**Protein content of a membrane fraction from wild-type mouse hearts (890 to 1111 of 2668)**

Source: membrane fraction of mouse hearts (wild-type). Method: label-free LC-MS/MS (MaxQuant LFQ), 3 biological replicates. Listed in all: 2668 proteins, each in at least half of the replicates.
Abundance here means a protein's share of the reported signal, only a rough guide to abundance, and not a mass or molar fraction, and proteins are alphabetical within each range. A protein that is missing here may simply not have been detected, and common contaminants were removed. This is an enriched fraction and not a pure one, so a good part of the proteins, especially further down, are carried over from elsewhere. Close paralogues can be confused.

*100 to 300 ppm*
Aimp2 Aminoacyl tRNA synthase complex-interacting multifunctional protein 2: usual location: cytoplasm and cytosol
Ak3 GTP:AMP phosphotransferase AK3, mitochondrial: usual location: mitochondrion
Aldh1a1 Aldehyde dehydrogenase 1A1: usual location: cytoplasm and cytosol
Ddx3x/D1Pas1 ATP-dependent RNA helicase DDX3X: usual location: cell membrane and nucleus
Dync1i2 Cytoplasmic dynein 1 intermediate chain 2: usual location: cytoplasm and cytoskeleton
Eif2s3x Eukaryotic translation initiation factor 2 subunit 3, X-linked: usual location: cytoplasm and cytosol
Epb41 Protein 4.1: usual location: nucleus and cytoplasm
Erlin2 Erlin-2: usual location: endoplasmic reticulum
Esyt1 Extended synaptotagmin-1: usual location: endoplasmic reticulum and cell membrane
Fahd2a Oxaloacetate tautomerase Fahd2a, mitochondrial: usual location: mitochondrion
Fcgrt IgG receptor FcRn large subunit p51: usual location: cell membrane and endosome membrane
Gsn Gelsolin: usual location: cytoplasm and cytoskeleton
Marcks Myristoylated alanine-rich C-kinase substrate: usual location: cell membrane and cytoplasm
Mmut Methylmalonyl-CoA mutase, mitochondrial: usual location: mitochondrion and cytoplasm
Mrpl53 Large ribosomal subunit protein mL53: usual location: mitochondrion
Pet100 Protein PET100 homolog, mitochondrial: usual location: membrane and mitochondrion
Ran/Rasl2-9 GTP-binding nuclear protein Ran: usual location: nucleus and cytoplasm
Rps27l Small ribosomal subunit protein eS27-like
Sco2 Protein SCO2 homolog, mitochondrial: usual location: mitochondrion
Syncrip Heterogeneous nuclear ribonucleoprotein Q: usual location: nucleus and nucleoplasm
Sypl1 Synaptophysin-like protein 1: usual location: cytoplasmic vesicle membrane and melanosome
Ywhaq 14-3-3 protein theta: usual location: cytoplasm

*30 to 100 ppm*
Abcb9 ABC-type oligopeptide transporter ABCB9: usual location: lysosome
Abhd11 sn-1-specific diacylglycerol lipase ABHD11: usual location: mitochondrion
Acad8 Isobutyryl-CoA dehydrogenase, mitochondrial: usual location: mitochondrion
Actn2 Alpha-actinin-2: usual location: cytoplasm and myofibril
Afg1l AFG1-like ATPase: usual location: mitochondrion
Akap12 A-kinase anchor protein 12: usual location: cytoplasm and cytoskeleton
Alad Delta-aminolevulinic acid dehydratase: usual location: cytoplasm and cytosol
Aldh3a2 Aldehyde dehydrogenase
Apmap Adipocyte plasma membrane-associated protein: usual location: membrane
Asah1 Acid ceramidase: usual location: lysosome and secreted
Asph Aspartyl/asparaginyl beta-hydroxylase: usual location: endoplasmic reticulum and sarcoplasmic reticulum membrane
Atp2b1 Plasma membrane calcium-transporting ATPase 1: usual location: cell membrane and basolateral cell membrane
Atp6v0d1 V-type proton ATPase subunit d 1: usual location: membrane and lysosome
Atp6v1a V-type proton ATPase catalytic subunit A: usual location: cytoplasm and cytosol
Atp6v1b2 V-type proton ATPase subunit B, brain isoform: usual location: apical cell membrane and melanosome
Bag2 BAG family molecular chaperone regulator 2
Bphl Serine hydrolase BPHL: usual location: mitochondrion
Btf3 Transcription factor BTF3: usual location: cytoplasm and nucleus
C3 Complement C3: usual location: secreted and cell surface
Camk2a Calcium/calmodulin-dependent protein kinase type II subunit alpha: usual location: cytoplasm and synapse
Card19 Caspase recruitment domain-containing protein 19: usual location: endoplasmic reticulum and mitochondrion
Cav2 Caveolin-2: usual location: nucleus and cytoplasm
Cavin3 Caveolae-associated protein 3: usual location: cytoplasm and cytosol
Cct3 T-complex protein 1 subunit gamma: usual location: cytoplasm
Cct6a T-complex protein 1 subunit zeta: usual location: cytoplasm
Cdh2 Cadherin-2: usual location: cell membrane and sarcolemma
Cds2 Phosphatidate cytidylyltransferase 2: usual location: endoplasmic reticulum
Chchd4 Mitochondrial intermembrane space import and assembly protein 40: usual location: mitochondrion
Chchd6 MICOS complex subunit Mic25: usual location: mitochondrion
Col15a1 Collagen alpha-1(XV) chain: usual location: secreted and extracellular space
Comt Catechol O-methyltransferase: usual location: cytoplasm and cell membrane
Cops5 COP9 signalosome complex subunit 5: usual location: cytoplasm and cytosol
Cp Ceruloplasmin: usual location: secreted
Cyb5a Cytochrome b5: usual location: endoplasmic reticulum and microsome membrane
Dctn1 Dynactin subunit 1: usual location: cytoplasm and cytoskeleton
Ddah2 Putative hydrolase DDAH2: usual location: cytoplasm and mitochondrion
Dhodh Dihydroorotate dehydrogenase (quinone), mitochondrial: usual location: mitochondrion
Dhrs1 Dehydrogenase/reductase SDR family member 1: usual location: endoplasmic reticulum
Dhrs7c Dehydrogenase/reductase SDR family member 7C: usual location: sarcoplasmic reticulum membrane
Dmac2l ATP synthase subunit s, mitochondrial: usual location: mitochondrion
Dnaja2 DnaJ homolog subfamily A member 2: usual location: membrane
Dnm2 Dynamin-2: usual location: cytoplasm and cytoskeleton
Dtna Dystrobrevin alpha: usual location: cytoplasm and synapse
Dynll2/Dynll1 Dynein light chain 2, cytoplasmic: usual location: cytoplasm and cytoskeleton
Ecpas Proteasome adapter and scaffold protein ECM29: usual location: endoplasmic reticulum and endosome
Eif4g1 Eukaryotic translation initiation factor 4 gamma 1: usual location: cytoplasm and nucleus
Eif5b Eukaryotic translation initiation factor 5B: usual location: cytoplasm
Eml1 Echinoderm microtubule-associated protein-like 1: usual location: cytoplasm and perinuclear region
Endog Endonuclease G, mitochondrial: usual location: mitochondrion
Fam136a Protein FAM136A
Fcer1g High affinity immunoglobulin epsilon receptor subunit gamma: usual location: cell membrane
Fga Fibrinogen alpha chain: usual location: secreted
Fgb Fibrinogen beta chain: usual location: secreted
Fgg Fibrinogen gamma chain: usual location: secreted
Fmo1 Flavin-containing monooxygenase 1: usual location: endoplasmic reticulum
Gdi2 Rab GDP dissociation inhibitor beta: usual location: cytoplasm and membrane
Glg1 Golgi apparatus protein 1: usual location: cell membrane and Golgi
Gm56451 Predicted gene, 56451
Gnaq Guanine nucleotide-binding protein G(q) subunit alpha: usual location: cell membrane and Golgi
Gpx3 Glutathione peroxidase 3: usual location: secreted
Grb14 Growth factor receptor-bound protein 14: usual location: cytoplasm and endosome membrane
Gstm2 Glutathione S-transferase Mu 2: usual location: cytoplasm
Gvin1 Interferon-induced very large GTPase 1: usual location: cytoplasm and cytosol
H3-3a/H3-5 Histone H3.3: usual location: nucleus and chromosome
Hmgb1 High mobility group protein B1: usual location: nucleus and cytoplasm
Hnrnpk Heterogeneous nuclear ribonucleoprotein K
Hnrnpu Heterogeneous nuclear ribonucleoprotein U: usual location: nucleus and chromosome
Hpx Hemopexin: usual location: secreted
Hspa4 Heat shock 70 kDa protein 4: usual location: cytoplasm
Idh1 Isocitrate dehydrogenase [NADP] cytoplasmic: usual location: cytoplasm and cytosol
Igf2r Cation-independent mannose-6-phosphate receptor: usual location: Golgi and endosome membrane
Inpp5a Inositol polyphosphate-5-phosphatase A: usual location: cell membrane and cell projection
Insr Insulin receptor: usual location: cell membrane and recycling endosome membrane
Irgm1 Immunity-related GTPase family M protein 1: usual location: Golgi and cell membrane
Itsn1 Intersectin-1: usual location: endomembrane system and synapse
Jchain Immunoglobulin J chain: usual location: secreted
Jup Junction plakoglobin: usual location: cell junction and adherens junction
Kng1 Kininogen-1: usual location: secreted and extracellular space
Kyat3 Kynurenine--oxoglutarate transaminase 3
Lamc1 Laminin subunit gamma-1: usual location: secreted and extracellular space
Lamtor2 Ragulator complex protein LAMTOR2: usual location: late endosome membrane and lysosome
Lclat1 Lysocardiolipin acyltransferase 1: usual location: endoplasmic reticulum
Lman2 Vesicular integral-membrane protein VIP36: usual location: Golgi
Lmf1 Lipase maturation factor 1: usual location: endoplasmic reticulum
Lrpap1 Alpha-2-macroglobulin receptor-associated protein: usual location: rough endoplasmic reticulum lumen and endoplasmic reticulum
Luc7l2 Putative RNA-binding protein Luc7-like 2: usual location: nucleus and nucleoplasm
Lyrm4 LYR motif-containing protein 4: usual location: mitochondrion and nucleus
Macf1 Microtubule-actin cross-linking factor 1, isoforms 1/2/3/4: usual location: cytoplasm and cytoskeleton
Mfap2 Microfibrillar-associated protein 2: usual location: secreted and extracellular space
Mfap5 Microfibrillar-associated protein 5: usual location: secreted and extracellular space
Mgl2 Macrophage galactose N-acetyl-galactosamine specific lectin 2
Mgll Monoglyceride lipase: usual location: cytoplasm and cytosol
Mlec Malectin: usual location: endoplasmic reticulum
Mlycd Malonyl-CoA decarboxylase, mitochondrial: usual location: cytoplasm and mitochondrion
Mrpl22 Large ribosomal subunit protein uL22m: usual location: mitochondrion
Mrpl23 Large ribosomal subunit protein uL23m: usual location: mitochondrion
Mrpl27 Large ribosomal subunit protein bL27m: usual location: mitochondrion
Mrpl28 Large ribosomal subunit protein bL28m: usual location: mitochondrion
Mrpl33 Large ribosomal subunit protein bL33m: usual location: mitochondrion
Mrpl41 Large ribosomal subunit protein mL41: usual location: mitochondrion
Mrpl45 Large ribosomal subunit protein mL45: usual location: mitochondrion
Mrpl58 Large ribosomal subunit protein mL62: usual location: mitochondrion
Mrps30 Large ribosomal subunit protein mL65: usual location: mitochondrion
Mrps7 Small ribosomal subunit protein uS7m: usual location: mitochondrion
Mtdh Protein LYRIC: usual location: endoplasmic reticulum and nucleus
Mtfr1l Mitochondrial fission regulator 1-like: usual location: mitochondrion
Myadm Myeloid-associated differentiation marker: usual location: membrane
Naxd ATP-dependent (S)-NAD(P)H-hydrate dehydratase: usual location: mitochondrion
Ncstn Nicastrin: usual location: membrane and cytoplasmic vesicle membrane
Ndufaf1 Complex I intermediate-associated protein 30, mitochondrial: usual location: mitochondrion
Ndufaf2 NADH dehydrogenase [ubiquinone] 1 alpha subcomplex assembly factor 2: usual location: mitochondrion
Nebl Nebulette
Npm1 Nucleophosmin: usual location: nucleus and nucleolus
Oat Ornithine aminotransferase, mitochondrial: usual location: mitochondrion
Oxa1l Mitochondrial inner membrane protein OXA1L: usual location: mitochondrion
Palm Paralemmin-1: usual location: cell membrane and cell projection
Park7 Parkinson disease protein 7 homolog: usual location: cell membrane and cytoplasm
Pcbp2 Poly(rC)-binding protein 2: usual location: nucleus and cytoplasm
Pdxk Pyridoxal kinase: usual location: cytoplasm and cytosol
Pex3 Peroxisomal biogenesis factor 3: usual location: peroxisome
Pf4 Platelet factor 4: usual location: secreted
Pfkl ATP-dependent 6-phosphofructokinase, liver type: usual location: cytoplasm
Pgam1 Phosphoglycerate mutase 1
Picalm Phosphatidylinositol-binding clathrin assembly protein: usual location: cell membrane and membrane
Pitpna Phosphatidylinositol transfer protein alpha isoform: usual location: cytoplasm and nucleus
Plec Plectin: usual location: cytoplasm and cytoskeleton
Plpbp Pyridoxal phosphate homeostasis protein
Plxnb2 Plexin-B2: usual location: cell membrane
Pmpca Mitochondrial-processing peptidase subunit alpha: usual location: mitochondrion
Pnkd Probable thioesterase PNKD: usual location: cell membrane and mitochondrion
Popdc1 Popeye domain-containing protein 1: usual location: lateral cell membrane and cell junction
Ppp1r3a Protein phosphatase 1 regulatory subunit 3A: usual location: membrane
Prelp Prolargin: usual location: secreted and extracellular space
Prkab2 5'-AMP-activated protein kinase subunit beta-2
Prkar1a cAMP-dependent protein kinase type I-alpha regulatory subunit: usual location: cell membrane
Prodh Proline dehydrogenase 1, mitochondrial: usual location: mitochondrion
Psma4 Proteasome subunit alpha type-4: usual location: cytoplasm and nucleus
Psmb1 Proteasome subunit beta type-1: usual location: cytoplasm and nucleus
Psmc1 26S proteasome regulatory subunit 4: usual location: cytoplasm and nucleus
Psmc3 26S proteasome regulatory subunit 6A: usual location: cytoplasm and nucleus
Psmc5 26S proteasome regulatory subunit 8: usual location: cytoplasm and nucleus
Psmd1 26S proteasome non-ATPase regulatory subunit 1
Psmd11 26S proteasome non-ATPase regulatory subunit 11
Psmd12 26S proteasome non-ATPase regulatory subunit 12
Psmd14 26S proteasome non-ATPase regulatory subunit 14
Psmd3 26S proteasome non-ATPase regulatory subunit 3
Psmd8 26S proteasome non-ATPase regulatory subunit 8
Pura Transcriptional activator protein Pur-alpha: usual location: nucleus
Rab11fip5 Rab11 family-interacting protein 5: usual location: cytoplasm and recycling endosome membrane
Rdh14 Retinol dehydrogenase 14
Rdx Radixin: usual location: cell membrane and cytoplasm
Rhot2 Mitochondrial Rho GTPase 2: usual location: mitochondrion
Rpl32 Large ribosomal subunit protein eL32: usual location: cytoplasm
Rpl37a Large ribosomal subunit protein eL43: usual location: cytoplasm
Rpl38 Large ribosomal subunit protein eL38: usual location: cytoplasm
Rpl5 Large ribosomal subunit protein uL18: usual location: cytoplasm and nucleus
Rps15 Small ribosomal subunit protein uS19: usual location: cytoplasm
Rps29 Small ribosomal subunit protein uS14: usual location: cytoplasm and cytosol
Rsu1 Ras suppressor protein 1
Rtn4 Reticulon-4: usual location: endoplasmic reticulum and cell membrane
RTRAF RNA transcription, translation and transport factor protein: usual location: nucleus and cytoplasm
Sar1a Small COPII coat GTPase SAR1A: usual location: endoplasmic reticulum and Golgi
Scamp2 Secretory carrier-associated membrane protein 2: usual location: Golgi and recycling endosome membrane
Scamp3 Secretory carrier-associated membrane protein 3: usual location: membrane
Scn7a Sodium channel protein type 7 subunit alpha: usual location: cell membrane
Septin2 Septin-2: usual location: cytoplasm and cytoskeleton
Septin7 Septin-7: usual location: cytoplasm and chromosome
Serpinb6 Serpin B6: usual location: cytoplasm
Sfxn3 Sideroflexin-3: usual location: mitochondrion
Slc30a9 Proton-coupled zinc antiporter SLC30A9, mitochondrial
Smpd2 Sphingomyelin phosphodiesterase 2: usual location: cell membrane
Snta1 Alpha-1-syntrophin: usual location: cell membrane and sarcolemma
Sorbs2 Sorbin and SH3 domain-containing protein 2: usual location: cytoplasm and perinuclear region
Speg Striated muscle-specific serine/threonine-protein kinase: usual location: nucleus
Ssr4 Translocon-associated protein subunit delta: usual location: endoplasmic reticulum
Stab1 Stabilin-1: usual location: membrane
Stt3b Dolichyl-diphosphooligosaccharide--protein glycosyltransferase subunit STT3B: usual location: endoplasmic reticulum
Stx8 Syntaxin-8: usual location: membrane
Tapbp Tapasin: usual location: endoplasmic reticulum
Tgm2 Protein-glutamine gamma-glutamyltransferase 2: usual location: cytoplasm and cytosol
Timm17b Mitochondrial import inner membrane translocase subunit Tim17-B: usual location: mitochondrion
Timm8b Mitochondrial import inner membrane translocase subunit Tim8 B: usual location: mitochondrion
Tmco1 Calcium load-activated calcium channel: usual location: endoplasmic reticulum and Golgi
Tmed4 Transmembrane emp24 domain-containing protein 4: usual location: endoplasmic reticulum
Tmem70 Transmembrane protein 70, mitochondrial: usual location: mitochondrion
Tmx1 Thioredoxin-related transmembrane protein 1: usual location: endoplasmic reticulum and mitochondrion
Tns1 Tensin-1: usual location: cell surface and cell junction
Tollip Toll-interacting protein: usual location: cytoplasm and endosome
Tomm6 Mitochondrial import receptor subunit TOM6 homolog: usual location: mitochondrion
Tpt1 Translationally-controlled tumor protein: usual location: cytoplasm
Tsfm Elongation factor Ts, mitochondrial: usual location: mitochondrion
Tubb5 Tubulin beta-5 chain: usual location: cytoplasm and cytoskeleton
Ube2l3 Ubiquitin-conjugating enzyme E2 L3: usual location: nucleus and cytoplasm
Ube2v1 Ubiquitin-conjugating enzyme E2 variant 1: usual location: nucleus
Uqcc2 Ubiquinol-cytochrome c reductase complex assembly factor 2: usual location: mitochondrion
Vamp5 Vesicle-associated membrane protein 5: usual location: cell membrane and endomembrane system
Vamp8 Vesicle-associated membrane protein 8: usual location: lysosome and late endosome membrane
Vldlr Very low-density lipoprotein receptor: usual location: membrane and clathrin-coated pit
Wfs1 Wolframin: usual location: endoplasmic reticulum and cytoplasmic vesicle
Ywhab 14-3-3 protein beta/alpha: usual location: cytoplasm and melanosome